== mutS, DNA mismatch repair protein MutS, Clostridioides difficile ==

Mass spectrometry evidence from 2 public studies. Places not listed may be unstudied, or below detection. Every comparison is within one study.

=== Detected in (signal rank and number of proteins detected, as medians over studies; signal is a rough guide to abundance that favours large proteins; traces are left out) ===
  cultured cells (Clostridioides difficile with Agathobacter rectalis)  rank 360 of 1700 (1 study)
  cultured cells  rank 730 of 1700 (2 studies, 530 to 920)

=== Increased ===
  co-culture with Agathobacter rectalis vs mono-culture [Clostridioides difficile 630 grown anaerobically in mGAM medium]: 1.6x (n=4)